Canis lupus LTBP1 (Latent transforming growth factor beta binding protein 1)

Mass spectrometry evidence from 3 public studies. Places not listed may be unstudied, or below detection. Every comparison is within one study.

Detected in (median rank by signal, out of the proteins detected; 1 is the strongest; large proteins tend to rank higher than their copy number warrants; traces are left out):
- cerebrospinal fluid — no. 570 of 1000 (1 study)

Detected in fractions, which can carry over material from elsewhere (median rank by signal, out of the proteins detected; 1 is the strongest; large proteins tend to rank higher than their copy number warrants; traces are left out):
- MDCK cells, extracellular vesicles — no. 11 of 780 (1 study)
- adipose-derived mesenchymal stem cells, culture medium — no. 200 of 770 (1 study)
- cerebrospinal fluid, SEC fraction 5 — no. 310 of 1200 (1 study)
- cerebrospinal fluid, SEC fraction 4 — no. 300 of 1100 (1 study)

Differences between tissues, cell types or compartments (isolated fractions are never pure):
- SEC fraction 3 (EV-enriched) vs intact CSF — pooled cerebrospinal fluid from dogs — 2.8× higher (n=3)
- SEC fraction 3 vs SEC fraction 4 — pooled cerebrospinal fluid from dogs — 2.6× lower (n=3)